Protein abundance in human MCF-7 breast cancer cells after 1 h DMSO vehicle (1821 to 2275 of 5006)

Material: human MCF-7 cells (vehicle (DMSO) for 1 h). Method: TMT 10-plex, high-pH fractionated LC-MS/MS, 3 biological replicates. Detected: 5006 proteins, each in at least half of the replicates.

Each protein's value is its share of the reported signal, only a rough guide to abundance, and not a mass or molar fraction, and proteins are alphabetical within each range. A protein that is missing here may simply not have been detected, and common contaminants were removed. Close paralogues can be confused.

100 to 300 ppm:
symbol	protein id	protein
ARGLU1	Q9NWB6	Arginine and glutamate-rich protein 1
ARL8B	Q9NVJ2	ADP-ribosylation factor-like protein 8B
BAZ1B	Q9UIG0	Tyrosine-protein kinase BAZ1B
CLIC3	O95833	Chloride intracellular channel protein 3
COPS8	Q99627	COP9 signalosome complex subunit 8
EHMT1	Q9H9B1	Histone-lysine N-methyltransferase EHMT1
EIF2B5	Q13144	Translation initiation factor eIF2B subunit epsilon
EXOSC8	Q96B26	Exosome complex component RRP43
GORASP2	Q9H8Y8	Golgi reassembly-stacking protein 2
HEATR1	Q9H583	HEAT repeat-containing protein 1
LPCAT1	Q8NF37	Lysophosphatidylcholine acyltransferase 1
MT-CO2	P00403	Cytochrome c oxidase subunit 2
NACC1	Q96RE7	Nucleus accumbens-associated protein 1
NCBP2	P52298	Nuclear cap-binding protein subunit 2
NT5C2	P49902	Cytosolic purine 5'-nucleotidase
PSMD7	P51665	26S proteasome non-ATPase regulatory subunit 7
PYGL	P06737	Glycogen phosphorylase, liver form
PYM1	Q9BRP8	Partner of Y14 and mago
RUFY1	Q96T51	RUN and FYVE domain-containing protein 1
SNRPD1	P62314	Small nuclear ribonucleoprotein Sm D1
TXNDC9	O14530	Thioredoxin domain-containing protein 9
UACA	Q9BZF9	Uveal autoantigen with coiled-coil domains and ankyrin repeats
UQCRH	P07919	Cytochrome b-c1 complex subunit 6, mitochondrial

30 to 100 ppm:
gene	protein id	protein name
AAMP	Q13685	Angio-associated migratory cell protein
AARS2	Q5JTZ9	Alanine--tRNA ligase, mitochondrial
ACADM	P11310	Medium-chain specific acyl-CoA dehydrogenase, mitochondrial
ACADSB	P45954	Short/branched chain specific acyl-CoA dehydrogenase, mitochondrial
ACOT13	Q9NPJ3	Acyl-coenzyme A thioesterase 13
ACSF3	Q4G176	Malonate--CoA ligase ACSF3, mitochondrial
ADISSP	Q9GZN8	Adipose-secreted signaling protein
ADSL	P30566	Adenylosuccinate lyase
AGFG1	P52594	Arf-GAP domain and FG repeat-containing protein 1
AGK	Q53H12	Acylglycerol kinase, mitochondrial
AGL	P35573	Glycogen debranching enzyme
AGR3	Q8TD06	Anterior gradient protein 3
AGRN	O00468	Agrin
AKR7A2	O43488	Aflatoxin B1 aldehyde reductase member 2
AKT1S1	Q96B36	Proline-rich AKT1 substrate 1
ALDH16A1	Q8IZ83	Aldehyde dehydrogenase family 16 member A1
ALDH1B1	P30837	Aldehyde dehydrogenase X, mitochondrial
AMPD2	Q01433	AMP deaminase 2
ANKRD28	O15084	Serine/threonine-protein phosphatase 6 regulatory ankyrin repeat subunit A
ANKRD52	Q8NB46	Serine/threonine-protein phosphatase 6 regulatory ankyrin repeat subunit C
AP1M2	Q9Y6Q5	AP-1 complex subunit mu-2
AP1S1	P61966	AP-1 complex subunit sigma-1A
APPL2	Q8NEU8	DCC-interacting protein 13-beta
ARHGEF16	Q5VV41	Rho guanine nucleotide exchange factor 16
ARIH1	Q9Y4X5	E3 ubiquitin-protein ligase ARIH1
ARL1	P40616	ADP-ribosylation factor-like protein 1
ARMC10	Q8N2F6	Armadillo repeat-containing protein 10
ARMC6	Q6NXE6	Armadillo repeat-containing protein 6
ARPC1A	Q92747	Actin-related protein 2/3 complex subunit 1A
ASAH1	Q13510	Acid ceramidase
ASH2L	Q9UBL3	Set1/Ash2 histone methyltransferase complex subunit ASH2
ATF7IP	Q6VMQ6	Activating transcription factor 7-interacting protein 1
ATG4B	Q9Y4P1	Cysteine protease ATG4B
ATP1B3	P54709	Sodium/potassium-transporting ATPase subunit beta-3
ATP5MG	O75964	ATP synthase F(0) complex subunit g, mitochondrial
ATP6V1H	Q9UI12	V-type proton ATPase subunit H
ATRX	P46100	Transcriptional regulator ATRX
ATXN7L3B	Q96GX2	Ataxin-7-like protein 3B
AVL9	Q8NBF6	Late secretory pathway protein AVL9 homolog
BAG5	Q9UL15	BAG family molecular chaperone regulator 5
BCKDHA	P12694	2-oxoisovalerate dehydrogenase subunit alpha, mitochondrial
BICD2	Q8TD16	Protein bicaudal D homolog 2
BRAT1	Q6PJG6	Integrator complex assembly factor BRAT1
BRIX1	Q8TDN6	Ribosome biogenesis protein BRX1 homolog
BRK1	Q8WUW1	Protein BRICK1
BROX	Q5VW32	BRO1 domain-containing protein BROX
BTF3L4	Q96K17	Transcription factor BTF3 homolog 4
BUD31	P41223	Protein BUD31 homolog
C12orf57	Q99622	Protein C10
CALCOCO2	Q13137	Calcium-binding and coiled-coil domain-containing protein 2
CAMSAP2	Q08AD1	Calmodulin-regulated spectrin-associated protein 2
CAP2	P40123	Adenylyl cyclase-associated protein 2
CAPN2	P17655	Calpain-2 catalytic subunit
CASK	O14936	Peripheral plasma membrane protein CASK
CASKIN2	Q8WXE0	Caskin-2
CCDC22	O60826	Coiled-coil domain-containing protein 22
CCDC86	Q9H6F5	Coiled-coil domain-containing protein 86
CCND1	P24385	G1/S-specific cyclin-D1
CD46	P15529	Membrane cofactor protein
CD55	P08174	Complement decay-accelerating factor
CD59	P13987	CD59 glycoprotein
CDK2	P24941	Cyclin-dependent kinase 2
CEBPZ	Q03701	CCAAT/enhancer-binding protein zeta
CELF1	Q92879	CUGBP Elav-like family member 1
CENPB	P07199	Major centromere autoantigen B
CETN2	P41208	Centrin-2
CHMP2A	O43633	Charged multivesicular body protein 2a
CHMP2B	Q9UQN3	Charged multivesicular body protein 2b
CIP2A	Q8TCG1	Protein CIP2A
CMAS	Q8NFW8	N-acylneuraminate cytidylyltransferase
CNNM4	Q6P4Q7	Metal transporter CNNM4
CNOT3	O75175	CCR4-NOT transcription complex subunit 3
COA6	Q5JTJ3	Cytochrome c oxidase assembly factor 6 homolog
COA7	Q96BR5	Cytochrome c oxidase assembly factor 7
COG3	Q96JB2	Conserved oligomeric Golgi complex subunit 3
COG6	Q9Y2V7	Conserved oligomeric Golgi complex subunit 6
COG8	Q96MW5	Conserved oligomeric Golgi complex subunit 8
COLGALT1	Q8NBJ5	Procollagen galactosyltransferase 1
COMMD10	Q9Y6G5	COMM domain-containing protein 10
COPS5	Q92905	COP9 signalosome complex subunit 5
COPS7A	Q9UBW8	COP9 signalosome complex subunit 7a
COX6B1	P14854	Cytochrome c oxidase subunit 6B1
COX7A2L	O14548	Cytochrome c oxidase subunit 7A2-like, mitochondrial
CPPED1	Q9BRF8	Serine/threonine-protein phosphatase CPPED1
CPSF1	Q10570	Cleavage and polyadenylation specificity factor subunit 1
CRNKL1	Q9BZJ0	Crooked neck-like protein 1
CRYBG1	Q9Y4K1	Beta/gamma crystallin domain-containing protein 1
CSNK2A2	P19784	Casein kinase II subunit alpha'
CSNK2B	P67870	Casein kinase II subunit beta
CTBP2	P56545	C-terminal-binding protein 2
CTSC	P53634	Dipeptidyl peptidase 1
CTU2	Q2VPK5	Cytoplasmic tRNA 2-thiolation protein 2
CUTA	O60888	Protein CutA
CWF19L1	Q69YN2	CWF19-like protein 1
CZIB	Q9NWV4	CXXC motif containing zinc binding protein
DCAF13	Q9NV06	DDB1- and CUL4-associated factor 13
DCK	P27707	Deoxycytidine kinase
DCPS	Q96C86	m7GpppX diphosphatase
DCUN1D1	Q96GG9	DCN1-like protein 1
DDX24	Q9GZR7	ATP-dependent RNA helicase DDX24
DDX41	Q9UJV9	Probable ATP-dependent RNA helicase DDX41
DDX47	Q9H0S4	Probable ATP-dependent RNA helicase DDX47
DDX54	Q8TDD1	ATP-dependent RNA helicase DDX54
DENR	O43583	Density-regulated protein
DHCR7	Q9UBM7	7-dehydrocholesterol reductase
DHPS	P49366	Deoxyhypusine synthase
DHTKD1	Q96HY7	2-oxoadipate dehydrogenase complex component E1
DIDO1	Q9BTC0	Death-inducer obliterator 1
DNAJC11	Q9NVH1	DnaJ homolog subfamily C member 11
DNAJC5	Q9H3Z4	DnaJ homolog subfamily C member 5
DPP9	Q86TI2	Dipeptidyl peptidase 9
DSG2	Q14126	Desmoglein-2
DST	Q03001	Dystonin
DTD1	Q8TEA8	D-aminoacyl-tRNA deacylase 1
DUS2	Q9NX74	tRNA-dihydrouridine(20) synthase [NAD(P)+]-like
DUSP3	P51452	Dual specificity protein phosphatase 3
EDF1	O60869	Endothelial differentiation-related factor 1
EHMT2	Q96KQ7	Histone-lysine N-methyltransferase EHMT2
EIF2B2	P49770	Translation initiation factor eIF2B subunit beta
EIF2D	P41214	Eukaryotic translation initiation factor 2D
ELAPOR1	Q6UXG2	Endosome/lysosome-associated apoptosis and autophagy regulator 1
EMC8	O43402	ER membrane protein complex subunit 8
EPB41L5	Q9HCM4	Band 4.1-like protein 5
EPN1	Q9Y6I3	Epsin-1
ERMP1	Q7Z2K6	Endoplasmic reticulum metallopeptidase 1
ESYT2	A0FGR8	Extended synaptotagmin-2
EXOC3	O60645	Exocyst complex component 3
EXOC4	Q96A65	Exocyst complex component 4
EXOC8	Q8IYI6	Exocyst complex component 8
EXOSC2	Q13868	Exosome complex component RRP4
EXOSC6	Q5RKV6	Exosome complex component MTR3
FAF2	Q96CS3	FAS-associated factor 2
FAM3C	Q92520	Protein FAM3C
FBP2	O00757	Fructose-1,6-bisphosphatase isozyme 2
FBXO22	Q8NEZ5	F-box only protein 22
FIP1L1	Q6UN15	Pre-mRNA 3'-end-processing factor FIP1
FKBP1A	P62942	Peptidyl-prolyl cis-trans isomerase FKBP1A
FKBP2	P26885	Peptidyl-prolyl cis-trans isomerase FKBP2
FKBP8	Q14318	Peptidyl-prolyl cis-trans isomerase FKBP8
FKBP9	O95302	Peptidyl-prolyl cis-trans isomerase FKBP9
FLYWCH2	Q96CP2	FLYWCH family member 2
FNBP4	Q8N3X1	Formin-binding protein 4
FOXK1	P85037	Forkhead box protein K1
FSCN1	Q16658	Fascin
FTH1	P02794	Ferritin heavy chain
GALE	Q14376	UDP-glucose 4-epimerase
GBA1	P04062	Lysosomal acid glucosylceramidase
GEMIN4	P57678	Gem-associated protein 4
GET4	Q7L5D6	Golgi to ER traffic protein 4 homolog
GID8	Q9NWU2	Glucose-induced degradation protein 8 homolog
GLRX5	Q86SX6	Glutaredoxin-related protein 5, mitochondrial
GMPPB	Q9Y5P6	Mannose-1-phosphate guanylyltransferase catalytic subunit beta
GNAI2	P04899	Guanine nucleotide-binding protein G(i) subunit alpha-2
GOLPH3	Q9H4A6	Golgi phosphoprotein 3
GPS1	Q13098	COP9 signalosome complex subunit 1
GRHL2	Q6ISB3	Grainyhead-like protein 2 homolog
GRN	P28799	Progranulin
GSKIP	Q9P0R6	GSK3B-interacting protein
GTF2F1	P35269	General transcription factor IIF subunit 1
GTF2F2	P13984	General transcription factor IIF subunit 2
GTF3C4	Q9UKN8	General transcription factor 3C polypeptide 4
HARS2	P49590	Histidine--tRNA ligase, mitochondrial
HDGFL3	Q9Y3E1	Hepatoma-derived growth factor-related protein 3
HIBCH	Q6NVY1	3-hydroxyisobutyryl-CoA hydrolase, mitochondrial
HID1	Q8IV36	Protein HID1
HIP1	O00291	Huntingtin-interacting protein 1
HK2	P52789	Hexokinase-2
HLA-A	P04439	HLA class I histocompatibility antigen, A alpha chain
HM13	Q8TCT9	Signal peptide peptidase
HOMER2	Q9NSB8	Homer protein homolog 2
HOOK2	Q96ED9	Protein Hook homolog 2
HPCAL1	P37235	Hippocalcin-like protein 1
HPDL	Q96IR7	4-hydroxyphenylpyruvate dioxygenase-like protein
HSDL2	Q6YN16	Hydroxysteroid dehydrogenase-like protein 2
HYPK	Q9NX55	Huntingtin-interacting protein K
IFT27	Q9BW83	Intraflagellar transport protein 27 homolog
ILKAP	Q9H0C8	Integrin-linked kinase-associated serine/threonine phosphatase 2C
IMPA1	P29218	Inositol monophosphatase 1
INTS3	Q68E01	Integrator complex subunit 3
IPO11	Q9UI26	Importin-11
IQGAP3	Q86VI3	Ras GTPase-activating-like protein IQGAP3
IRS1	P35568	Insulin receptor substrate 1
ISCU	Q9H1K1	Iron-sulfur cluster assembly enzyme ISCU
ISY1	Q9ULR0	Pre-mRNA-splicing factor ISY1 homolog
ISYNA1	Q9NPH2	Inositol-3-phosphate synthase 1
ITCH	Q96J02	E3 ubiquitin-protein ligase Itchy homolog
ITGA2	P17301	Integrin alpha-2
ITGB4	P16144	Integrin beta-4
KIF1B	O60333	Kinesin-like protein KIF1B
KIF23	Q02241	Kinesin-like protein KIF23
KNOP1	Q1ED39	Lysine-rich nucleolar protein 1
KRR1	Q13601	KRR1 small subunit processome component homolog
LAD1	O00515	Ladinin-1
LAS1L	Q9Y4W2	Ribosomal biogenesis protein LAS1L
LIN7C	Q9NUP9	Protein lin-7 homolog C
LSG1	Q9H089	Large subunit GTPase 1 homolog
LSM14A	Q8ND56	Protein LSM14 homolog A
LUZP1	Q86V48	Leucine zipper protein 1
LYPLA2	O95372	Acyl-protein thioesterase 2
M6PR	P20645	Cation-dependent mannose-6-phosphate receptor
MAD1L1	Q9Y6D9	Mitotic spindle assembly checkpoint protein MAD1
MAD2L1	Q13257	Mitotic spindle assembly checkpoint protein MAD2A
MAN2B1	O00754	Lysosomal alpha-mannosidase
MAPK1	P28482	Mitogen-activated protein kinase 1
MAPKAPK2	P49137	MAP kinase-activated protein kinase 2
MBD2	Q9UBB5	Methyl-CpG-binding domain protein 2
MBOAT7	Q96N66	Membrane-bound acylglycerophosphatidylinositol O-acyltransferase MBOAT7
METAP1	P53582	Methionine aminopeptidase 1
METAP2	P50579	Methionine aminopeptidase 2
MGMT	P16455	Methylated-DNA--protein-cysteine methyltransferase
MIX23	Q4VC31	Protein MIX23
MNAT1	P51948	CDK-activating kinase assembly factor MAT1
MOB1B	Q7L9L4	MOB kinase activator 1B
MOB4	Q9Y3A3	MOB-like protein phocein
MOCS3	O95396	Adenylyltransferase and sulfurtransferase MOCS3
MON2	Q7Z3U7	Protein MON2 homolog
MORF4L1	Q9UBU8	Mortality factor 4-like protein 1
MPHOSPH10	O00566	U3 small nucleolar ribonucleoprotein protein MPP10
MRE11	P49959	Double-strand break repair protein MRE11
MREG	Q8N565	Melanoregulin
MRPL1	Q9BYD6	Large ribosomal subunit protein uL1m
MRPL10	Q7Z7H8	Large ribosomal subunit protein uL10m
MRPL15	Q9P015	Large ribosomal subunit protein uL15m
MRPL19	P49406	Large ribosomal subunit protein bL19m
MRPL3	P09001	Large ribosomal subunit protein uL3m
MRPL37	Q9BZE1	Large ribosomal subunit protein mL37
MRPL39	Q9NYK5	Large ribosomal subunit protein mL39
MRPL44	Q9H9J2	Large ribosomal subunit protein mL44
MRPL46	Q9H2W6	Large ribosomal subunit protein mL46
MRPL47	Q9HD33	Large ribosomal subunit protein uL29m
MRPL49	Q13405	Large ribosomal subunit protein mL49
MRPS27	Q92552	Small ribosomal subunit protein mS27
MRPS31	Q92665	Small ribosomal subunit protein mS31
MRPS35	P82673	Small ribosomal subunit protein mS35
NAPRT	Q6XQN6	Nicotinate phosphoribosyltransferase
NCDN	Q9UBB6	Neurochondrin
NCK1	P16333	SH2/SH3 adapter protein NCK1
NCOR2	Q9Y618	Nuclear receptor corepressor 2
NCSTN	Q92542	Nicastrin
NDUFA10	O95299	NADH dehydrogenase [ubiquinone] 1 alpha subcomplex subunit 10, mitochondrial
NDUFA9	Q16795	NADH dehydrogenase [ubiquinone] 1 alpha subcomplex subunit 9, mitochondrial
NDUFAF2	Q8N183	NADH dehydrogenase [ubiquinone] 1 alpha subcomplex assembly factor 2
NDUFB10	O96000	NADH dehydrogenase [ubiquinone] 1 beta subcomplex subunit 10
NDUFS3	O75489	NADH dehydrogenase [ubiquinone] iron-sulfur protein 3, mitochondrial
NDUFS6	O75380	NADH dehydrogenase [ubiquinone] iron-sulfur protein 6, mitochondrial
NDUFS8	O00217	NADH dehydrogenase [ubiquinone] iron-sulfur protein 8, mitochondrial
NEBL	O76041	Nebulette
NELFA	Q9H3P2	Negative elongation factor A
NELFE	P18615	Negative elongation factor E
NFU1	Q9UMS0	NFU1 iron-sulfur cluster scaffold homolog, mitochondrial
NIFK	Q9BYG3	MKI67 FHA domain-interacting nucleolar phosphoprotein
NKRF	O15226	NF-kappa-B-repressing factor
NOP16	Q9Y3C1	Nucleolar protein 16
NTMT1	Q9BV86	N-terminal Xaa-Pro-Lys N-methyltransferase 1
NUBP1	P53384	Cytosolic Fe-S cluster assembly factor NUBP1
NUBP2	Q9Y5Y2	Cytosolic Fe-S cluster assembly factor NUBP2
NUP107	P57740	Nuclear pore complex protein Nup107
OCLN	Q16625	Occludin
OGFR	Q9NZT2	Opioid growth factor receptor
ORC5	O43913	Origin recognition complex subunit 5
OSBPL2	Q9H1P3	Oxysterol-binding protein-related protein 2
OSBPL9	Q96SU4	Oxysterol-binding protein-related protein 9
OXCT1	P55809	Succinyl-CoA:3-ketoacid coenzyme A transferase 1, mitochondrial
PACS1	Q6VY07	Phosphofurin acidic cluster sorting protein 1
PAIP2	Q9BPZ3	Polyadenylate-binding protein-interacting protein 2
PAK1IP1	Q9NWT1	p21-activated protein kinase-interacting protein 1
PAK4	O96013	Serine/threonine-protein kinase PAK 4
PARP9	Q8IXQ6	Protein mono-ADP-ribosyltransferase PARP9
PARVA	Q9NVD7	Alpha-parvin
PCP4	P48539	Calmodulin regulator protein PCP4
PDCL3	Q9H2J4	Phosducin-like protein 3
PDK3	Q15120	[Pyruvate dehydrogenase (acetyl-transferring)] kinase isozyme 3, mitochondrial
PDPK1	O15530	3-phosphoinositide-dependent protein kinase 1
PDPR	Q8NCN5	Pyruvate dehydrogenase phosphatase regulatory subunit, mitochondrial
PDS5A	Q29RF7	Sister chromatid cohesion protein PDS5 homolog A
PDZK1	Q5T2W1	Na(+)/H(+) exchange regulatory cofactor NHE-RF3
PEA15	Q15121	Astrocytic phosphoprotein PEA-15
PEX19	P40855	Peroxisomal biogenesis factor 19
PIN1	Q13526	Peptidyl-prolyl cis-trans isomerase NIMA-interacting 1
PIP4K2A	P48426	Phosphatidylinositol 5-phosphate 4-kinase type-2 alpha
PLCG1	P19174	1-phosphatidylinositol 4,5-bisphosphate phosphodiesterase gamma-1
PLOD3	O60568	Multifunctional procollagen lysine hydroxylase and glycosyltransferase LH3
PLPBP	O94903	Pyridoxal phosphate homeostasis protein
PMVK	Q15126	Phosphomevalonate kinase
PNKP	Q96T60	Bifunctional polynucleotide phosphatase/kinase
POLD1	P28340	DNA polymerase delta catalytic subunit
POLD2	P49005	DNA polymerase delta subunit 2
POLDIP2	Q9Y2S7	Polymerase delta-interacting protein 2
POLR1C	O15160	DNA-directed RNA polymerases I and III subunit RPAC1
POLR2G	P62487	DNA-directed RNA polymerase II subunit RPB7
POLR2H	P52434	DNA-directed RNA polymerases I, II, and III subunit RPABC3
POLR2J	P52435	DNA-directed RNA polymerase II subunit RPB11-a
PPAN	Q9NQ55	Suppressor of SWI4 1 homolog
PPIH	O43447	Peptidyl-prolyl cis-trans isomerase H
PPM1A	P35813	Protein phosphatase 1A
PPP1R13L	Q8WUF5	RelA-associated inhibitor
PPP2R5E	Q16537	Serine/threonine-protein phosphatase 2A 56 kDa regulatory subunit epsilon isoform
PREPL	Q4J6C6	Prolyl endopeptidase-like
PRKCI	P41743	Protein kinase C iota type
PRKRA	O75569	Interferon-inducible double-stranded RNA-dependent protein kinase activator A
PRRC1	Q96M27	Protein PRRC1
PRUNE1	Q86TP1	Exopolyphosphatase PRUNE1
PTBP2	Q9UKA9	Polypyrimidine tract-binding protein 2
PTGR2	Q8N8N7	Prostaglandin reductase 2
PTK2	Q05397	Focal adhesion kinase 1
PUM1	Q14671	Pumilio homolog 1
PUM3	Q15397	Pumilio homolog 3
PURB	Q96QR8	Transcriptional regulator protein Pur-beta
PWP2	Q15269	Periodic tryptophan protein 2 homolog
PXN	P49023	Paxillin
PYCR3	Q53H96	Pyrroline-5-carboxylate reductase 3
QNG1	Q5T6V5	Queuosine 5'-phosphate N-glycosylase/hydrolase
RAB13	P51153	Ras-related protein Rab-13
RAB35	Q15286	Ras-related protein Rab-35
RAB3D	O95716	Ras-related protein Rab-3D
RABGEF1	Q9UJ41	Rab5 GDP/GTP exchange factor
RABL6	Q3YEC7	Rab-like protein 6
RAP2C	Q9Y3L5	Ras-related protein Rap-2c
RBBP6	Q7Z6E9	E3 ubiquitin-protein ligase RBBP6
RBM22	Q9NW64	Pre-mRNA-splicing factor RBM22
RBM26	Q5T8P6	RNA-binding protein 26
RBM47	A0AV96	RNA-binding protein 47
REPS1	Q96D71	RalBP1-associated Eps domain-containing protein 1
REXO2	Q9Y3B8	Oligoribonuclease, mitochondrial
RFC3	P40938	Replication factor C subunit 3
RIMOC1	A6NDU8	RAB7A-interacting MON1-CCZ1 complex subunit 1
RNPS1	Q15287	RNA-binding protein with serine-rich domain 1
RPA2	P15927	Replication protein A 32 kDa subunit
RPE	Q96AT9	Ribulose-phosphate 3-epimerase
RPIA	P49247	Ribose-5-phosphate isomerase
RPL36A	P83881	Large ribosomal subunit protein eL42
RPS6KA1	Q15418	Ribosomal protein S6 kinase alpha-1
RTF2	Q9BY42	Replication termination factor 2
RTN4	Q9NQC3	Reticulon-4
SAMM50	Q9Y512	Sorting and assembly machinery component 50 homolog
SAP30BP	Q9UHR5	SAP30-binding protein
SAR1B	Q9Y6B6	Small COPII coat GTPase SAR1B
SCAMP3	O14828	Secretory carrier-associated membrane protein 3
SCCPDH	Q8NBX0	Saccharopine dehydrogenase-like oxidoreductase
SCIN	Q9Y6U3	Scinderin
SCYL1	Q96KG9	N-terminal kinase-like protein
SEC24D	O94855	Protein transport protein Sec24D
SF3A2	Q15428	Splicing factor 3A subunit 2
SF3B6	Q9Y3B4	Splicing factor 3B subunit 6
SKIC3	Q6PGP7	Superkiller complex protein 3
SLC25A22	Q9H936	Mitochondrial glutamate carrier 1
SLC25A4	P12235	ADP/ATP translocase 1
SLC7A5	Q01650	Large neutral amino acids transporter small subunit 1
SLIRP	Q9GZT3	SRA stem-loop-interacting RNA-binding protein, mitochondrial
SLTM	Q9NWH9	SAFB-like transcription modulator
SMARCB1	Q12824	SWI/SNF-related matrix-associated actin-dependent regulator of chromatin subfamily B member 1
SMCHD1	A6NHR9	Structural maintenance of chromosomes flexible hinge domain-containing protein 1
SMNDC1	O75940	Survival of motor neuron-related-splicing factor 30
SNRPGP15	A8MWD9	Putative small nuclear ribonucleoprotein G-like protein 15
SNX4	O95219	Sorting nexin-4
SPART	Q8N0X7	Spartin
SPC24	Q8NBT2	Kinetochore protein Spc24
SPECC1	Q5M775	Cytospin-B
SPINT2	O43291	Kunitz-type protease inhibitor 2
SREK1	Q8WXA9	Splicing regulatory glutamine/lysine-rich protein 1
SRPK2	P78362	SRSF protein kinase 2
STAG2	Q8N3U4	Cohesin subunit SA-2
STAMBP	O95630	STAM-binding protein
STAP2	Q9UGK3	Signal-transducing adaptor protein 2
STK4	Q13043	Serine/threonine-protein kinase 4
STRN	O43815	Striatin
STT3A	P46977	Dolichyl-diphosphooligosaccharide--protein glycosyltransferase subunit STT3A
STX4	Q12846	Syntaxin-4
STX5	Q13190	Syntaxin-5
STX7	O15400	Syntaxin-7
SULT2B1	O00204	Sulfotransferase 2B1
SVIL	O95425	Supervillin
SYNJ2BP	P57105	Synaptojanin-2-binding protein
SYNRG	Q9UMZ2	Synergin gamma
TAF15	Q92804	TATA-binding protein-associated factor 2N
TAF4	O00268	Transcription initiation factor TFIID subunit 4
TANC2	Q9HCD6	Protein TANC2
TAX1BP1	Q86VP1	Tax1-binding protein 1
TBRG4	Q969Z0	FAST kinase domain-containing protein 4
TERF2IP	Q9NYB0	Telomeric repeat-binding factor 2-interacting protein 1
TEX10	Q9NXF1	Testis-expressed protein 10
THNSL1	Q8IYQ7	Threonine synthase-like 1
THOC1	Q96FV9	THO complex subunit 1
THOC6	Q86W42	THO complex subunit 6
THOC7	Q6I9Y2	THO complex subunit 7
TIMELESS	Q9UNS1	Protein timeless homolog
TIMM8A	O60220	Mitochondrial import inner membrane translocase subunit Tim8 A
TIPRL	O75663	TIP41-like protein
TLK2	Q86UE8	Serine/threonine-protein kinase tousled-like 2
TLN2	Q9Y4G6	Talin-2
TM9SF4	Q92544	Transmembrane 9 superfamily member 4
TMA16	Q96EY4	Translation machinery-associated protein 16
TMED9	Q9BVK6	Transmembrane emp24 domain-containing protein 9
TNPO2	O14787	Transportin-2
TOP2A	P11388	DNA topoisomerase 2-alpha
TOR1AIP1	Q5JTV8	Torsin-1A-interacting protein 1
TRIP6	Q15654	Thyroid receptor-interacting protein 6
TSC22D1	Q15714	TSC22 domain family protein 1
TUBB2A	Q13885	Tubulin beta-2A chain
TXN2	Q99757	Thioredoxin, mitochondrial
U2SURP	O15042	U2 snRNP-associated SURP motif-containing protein
UBE2C	O00762	Ubiquitin-conjugating enzyme E2 C
UBE2D3	P61077	Ubiquitin-conjugating enzyme E2 D3
UBE2Q1	Q7Z7E8	Ubiquitin-conjugating enzyme E2 Q1
UBE4B	O95155	Ubiquitin conjugation factor E4 B
UBL4A	P11441	Ubiquitin-like protein 4A
UBXN1	Q04323	UBX domain-containing protein 1
UFC1	Q9Y3C8	Ubiquitin-fold modifier-conjugating enzyme 1
USP4	Q13107	Ubiquitin carboxyl-terminal hydrolase 4
UTP4	Q969X6	U3 small nucleolar RNA-associated protein 4 homolog
UTRN	P46939	Utrophin
VAMP8	Q9BV40	Vesicle-associated membrane protein 8
VAPA	Q9P0L0	Vesicle-associated membrane protein-associated protein A
VPS11	Q9H270	Vacuolar protein sorting-associated protein 11 homolog
VTA1	Q9NP79	Vacuolar protein sorting-associated protein VTA1 homolog
VTI1B	Q9UEU0	Vesicle transport through interaction with t-SNAREs homolog 1B
VWA8	A3KMH1	von Willebrand factor A domain-containing protein 8
WDR3	Q9UNX4	WD repeat-containing protein 3
WDR43	Q15061	WD repeat-containing protein 43
WDR5	P61964	WD repeat-containing protein 5
WDR75	Q8IWA0	WD repeat-containing protein 75
WRNIP1	Q96S55	ATPase WRNIP1
WTAP	Q15007	Pre-mRNA-splicing regulator WTAP
XAB2	Q9HCS7	Pre-mRNA-splicing factor SYF1
YES1	P07947	Tyrosine-protein kinase Yes
YTHDF2	Q9Y5A9	YTH domain-containing family protein 2
YTHDF3	Q7Z739	YTH domain-containing family protein 3
ZCCHC8	Q6NZY4	Zinc finger CCHC domain-containing protein 8
ZFYVE16	Q7Z3T8	Zinc finger FYVE domain-containing protein 16
ZFYVE21	Q9BQ24	Zinc finger FYVE domain-containing protein 21
ZHX2	Q9Y6X8	Zinc fingers and homeoboxes protein 2
ZW10	O43264	Centromere/kinetochore protein zw10 homolog